NOP2A (25S rRNA (cytosine-C(5))-methyltransferase NOP2A) in Arabidopsis thaliana

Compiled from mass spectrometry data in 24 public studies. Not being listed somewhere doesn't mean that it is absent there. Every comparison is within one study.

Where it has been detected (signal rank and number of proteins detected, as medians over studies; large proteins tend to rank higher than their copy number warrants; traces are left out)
embryo [#620 of 1900 (1 study)]
whole plant [#2400 of 8500 (2 studies, 2000 to 2700)]
mature pollen [#1600 of 3700 (1 study)]
cultured cells [#1800 of 4700 (2 studies, 1400 to 2300)]
seed [#2500 of 7800 (1 study)]
root [#2400 of 7100 (4 studies, 2300 to 4600)]
cell suspension culture [#2400 of 4800 (1 study)]
seedling [#2900 of 5600 (6 studies, 300 to 3200)]

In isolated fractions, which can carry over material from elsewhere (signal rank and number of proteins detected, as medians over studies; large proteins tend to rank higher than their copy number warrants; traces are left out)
cultured cells, clathrin-coated vesicles [#390 of 3400 (1 study)]
inflorescence, nuclei-enriched extract [#390 of 3200 (1 study)]
cell suspension culture, soluble fraction [#1300 of 6000 (1 study)]
seed, monosomes [#1600 of 6300 (1 study)]

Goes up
phosphate vs phosphate-starved, in Arabidopsis thaliana suspension cell cultures: 3.5x (n=4)
phosphite vs phosphate-starved, in Arabidopsis thaliana suspension cell cultures: 3x (n=4)
imbibed (48 h) vs after-ripened seeds, monosomal fraction, in seeds of Arabidopsis thaliana accession Col-0: 14x (n=3)
imbibed (48 h) vs freshly harvested seeds, polysomal fraction, in seeds of Arabidopsis thaliana accession Col-0: 7.3x (n=3)
proUBQ10::sfGFP-MfnG (OMY-producing) vs wild type, in shoots of 14-day-old Arabidopsis thaliana seedlings grown on MS Gelzan plates: 2.1x (n=3)

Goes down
Cvi-0 vs Col-0, imbibed seeds, monosomal fraction, in seeds of Arabidopsis thaliana accession Cvi-0 vs seeds of Arabidopsis thaliana accession Col-0: 34x (n=3)
Cvi-0 vs Col-0, imbibed seeds, polysomal fraction, in seeds of Arabidopsis thaliana accession Cvi-0 vs seeds of Arabidopsis thaliana accession Col-0: 4.4x (n=3)
light-grown vs dark-grown, in Arabidopsis thaliana cell suspension cultures: 1.8x (n=4)
carbon starvation vs control with carbon, in Arabidopsis thaliana Col-0 plants: 2.1x (n=4)
nitrogen starvation vs control with nitrogen, in Arabidopsis thaliana Col-0 plants: 4.9x (n=4)
nitrogen starvation vs control with nitrogen, in atg5 knockout, in Arabidopsis thaliana plants: 8.8x (n=4)
carbon starvation vs control with carbon, in atg7 knockout, in Arabidopsis thaliana plants: 2.7x (n=4); this study has 2 more such comparisons

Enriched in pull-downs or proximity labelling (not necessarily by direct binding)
VRN1-FLAG line #24 IP vs IP in wild type without the transgene, in anti-FLAG immunoprecipitates from crosslinked nuclei of Arabidopsis thaliana seedlings: 7.6x (n=2)
VRN1-FLAG line #37 IP vs IP in wild type without the transgene, in anti-FLAG immunoprecipitates from crosslinked nuclei of Arabidopsis thaliana seedlings: 14x (n=2)
RSB-TurboID pull-down vs YFP-TurboID control, in streptavidin pull-downs from biotin-treated Arabidopsis thaliana seedlings expressing TurboID fusions: 6x (n=3)